## RNA binding motif protein 26 (RBM26), Gallus gallus

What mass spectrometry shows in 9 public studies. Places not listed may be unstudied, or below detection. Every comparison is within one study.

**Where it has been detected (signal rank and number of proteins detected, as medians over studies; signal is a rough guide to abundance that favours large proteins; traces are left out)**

- bursa of Fabricius (Gallus gallus with Reticuloendotheliosis virus)	no. 430 of 5600 (1 study)
- chondrogenic micromass culture	no. 1200 of 5900 (1 study)
- DT40 cells	no. 1300 of 5100 (2 studies, 860 to 1800)
- midbrain	no. 1800 of 5800 (1 study)
- liver	no. 2100 of 5300 (1 study)
- embryonic fibroblasts	no. 1400 of 2300 (1 study)
- brain	no. 3400 of 6300 (1 study)

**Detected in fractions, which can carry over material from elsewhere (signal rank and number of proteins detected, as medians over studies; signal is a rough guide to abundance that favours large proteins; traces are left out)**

- DT40 cells, chromatin	no. 450 of 4200 (1 study)

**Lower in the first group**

- day 15 vs day 1 of chondrogenic culture, in chondrogenic micromass cultures from chicken embryonic limb bud chondroprogenitor cells: 2.3-fold (n=3)
- day 6 vs day 1 of chondrogenic culture, in chondrogenic micromass cultures from chicken embryonic limb bud chondroprogenitor cells: 2.6-fold (n=3)

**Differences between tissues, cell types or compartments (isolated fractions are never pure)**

- migrasomes (collagen) vs cell body, in Gallus gallus embryo cells: 2.6-fold lower (n=3)
- migrasomes (trypsin) vs cell body, in Gallus gallus embryo cells: 2.8-fold lower (n=2)